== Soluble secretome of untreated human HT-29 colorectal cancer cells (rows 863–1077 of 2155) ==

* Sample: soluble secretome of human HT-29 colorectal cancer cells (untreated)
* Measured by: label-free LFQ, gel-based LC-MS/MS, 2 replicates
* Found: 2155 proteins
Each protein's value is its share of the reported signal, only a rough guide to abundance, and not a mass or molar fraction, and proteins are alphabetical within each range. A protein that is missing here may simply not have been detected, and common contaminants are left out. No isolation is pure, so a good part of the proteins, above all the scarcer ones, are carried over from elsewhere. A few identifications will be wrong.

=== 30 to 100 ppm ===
ACAA2; ACACA; ACTR1A; ADPRS; ADSL; AHSA1; AIP; AKR1C1/AKR1C4; AKR7A2; ALDH9A1; AMIGO2.
AP1M2; AP2M1; APIP; ATP6V1A; B3GAT3/B3GAT2; B4GALT4; B4GALT5/B4GALT6; BAG2; BAX; BMP4; BTD.
BZW2; CA2; CAPN2; CCDC124; CCN2; CD46; CDC37; COPG1; CREG1; CRIP1; CRK.
CS; CST6; CSTF1; CUL3; CUTA; CYFIP1; CZIB; DCBLD2; DDX1; DDX5; DIAPH1.
DIP2B; DKC1; DLD; DNAJC9; DNPH1; EIF2B1; EIF3D; EIF3E; EIF3F; EIF3G; EIF3H.
EIF3J; EIF4A3; EIF5B; ENO3; EPHA2; ERO1A; EWSR1; FAH; FAM50A/FAM50B; FARSB; FUS.
GALE; GALNS; GALNT7; GLUL; GMDS; GNAI2/GNAT1/GNAT2/…; GNB2/GNB4/GNB3; GNPTG; GRPEL1; H2BC21/H2BC3/H2BC17/…; HCFC1/HCFC2.
HIBCH; HLA-B; HMBS; HNRNPH3; HNRNPM; HNRNPU; HSD17B4; HSP90AB2P; HSPA9; HSPBP1; IDUA.
IFI30; IGSF8; ISG20; KIAA0319L; KIF23; KPNA2; KRAS; LOXL4; LRRFIP1; LSM2; LTBP3.
LY75; MAN2A1; MARS1; MATR3; MCM3; MCM4; MESD; MINPP1; MOB1A; MRPL12; MTREX.
NAA25; NAP1L4; NDRG1; NIF3L1; NLN; NQO2; NSFL1C; PACSIN2; PAK2; PDCD5; PDLIM1.
PDLIM5; PFDN1; PFDN5; PFDN6; PHPT1; PIN4; PLA2G15; PNPO; PODXL; POLR2H; POTEE/POTEKP.
PPA2; PPIC; PPP1CB; PPP2CA; PPP3CA; PREP; PRPS1; PRSS23; PSMC3; PSMC4; PSMC6.
PSMD1; PSMD12; PSMD6; PSMD9; PSMG1; PSMG2; PSPC1; PTPA; PYCARD; RAB14; RAD23B.
RAD50; RARRES2; RPL27; RPL7; RPS14; RPS17; RPS25; RPS27; RPS5; RRAS; RTN4.
RTN4R; RTRAF; SARS1; SEC13; SEC22B; SEC23A; SEC24C; SEC31A; SELENBP1; SEMA4D; SEMA4G.
SERPINA3; SERPINA4; SERPINH1; SF3B6; SIAE; SKP1; SNRPA1; SORT1; SRC; SRSF1; STARD10.
SUB1; SUGT1; SUMO1; THUMPD1; TKFC; TMEM132A; TMPO; TNPO3; TRIM29; TSKU; TSNAX.
TSPAN1; TUBA1C; UBE2D3; UBE2V2; UFC1; ULBP2/RAET1G/RAET1L; UROD; USP39; USP7; VAPB; VAT1.
VBP1; VPS28; WDR12; XPNPEP1; YARS1; ZG16B.